vha-5 V-type proton ATPase 116 kDa subunit a 2, Caenorhabditis elegans

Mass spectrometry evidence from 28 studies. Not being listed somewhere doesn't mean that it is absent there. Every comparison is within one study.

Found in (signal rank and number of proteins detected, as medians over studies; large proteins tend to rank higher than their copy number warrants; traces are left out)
gravid adult: #430 of 3400 (1 study)
young adult: #480 of 3000 (4 studies, 460 to 660)
L4 larva: #600 of 3800 (2 studies, 560 to 640)
whole animal: #760 of 4700 (4 studies, 430 to 2200)
whole body: #960 of 5100 (6 studies, 640 to 1600)
whole organism: #950 of 4100 (6 studies, 740 to 1900)
larva: #870 of 3300 (1 study)
adult worm: #980 of 2100 (1 study)
dauer larva: #1300 of 3100 (1 study)

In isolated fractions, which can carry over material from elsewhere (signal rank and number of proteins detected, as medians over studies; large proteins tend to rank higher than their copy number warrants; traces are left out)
L4 larva, mitochondria: #360 of 5900 (1 study)
whole animal, polysomes: #430 of 2900 (1 study)
whole animal, insoluble fraction: #510 of 3900 (1 study)
whole-animal lysate, insoluble fraction: #460 of 2700 (1 study)

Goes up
adult day 10 vs adult day 1 [single whole adult Caenorhabditis elegans worms]: 2.3× (n=10)
adult day 5 vs adult day 1 [single whole adult Caenorhabditis elegans worms]: 2.1× (n=11)
mobility class C vs mobility class B [single whole aged Caenorhabditis elegans worms]: 1.7× (n=10)
L3 larvae (exiting dauer) vs dauer larvae [whole daf-2(e1370) mutant Caenorhabditis elegans larvae]: 2.4× (n=3)
cisplatin (300 ug/ml, 6 h) vs untreated [1-day-old adult Caenorhabditis elegans wild-type worms]: 1.4× (n=4)

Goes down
added Hsp17 vs no added chaperone [soluble fraction of lysate from non-synchronized hsp-17 deletion Caenorhabditis elegans heated at 37 °C]: 1.5× (n=4)
added Sip1 vs no added chaperone [soluble fraction of lysate from non-synchronized hsp-17 deletion Caenorhabditis elegans heated at 37 °C]: 13× (n=4)
added Sip1 vs no added chaperone [insoluble fraction of lysate from non-synchronized hsp-17 deletion Caenorhabditis elegans heated at 37 °C]: 3.9× (n=4)
daf-2(e1370) vs wild type, both at day 15 of adulthood [whole adult C. elegans worms]: 1.9× (n=4)

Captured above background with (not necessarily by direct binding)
anti-Lys48-linked polyubiquitin IP vs anti-FLAG control IP [immunoprecipitates from wild-type Caenorhabditis elegans at day 5 of adulthood]: 3.5× (n=3)
ATG-18::GFP pull-down in wild-type vs N2 without GFP [anti-GFP pull-downs from adult Caenorhabditis elegans]: quantified only in ATG-18 wild-type (n=3)
SUTU-7::TurboID pull-down vs rab-3 promoter TurboID control pull-down [streptavidin pull-downs from whole-worm lysates of Caenorhabditis elegans]: 16× (n=3)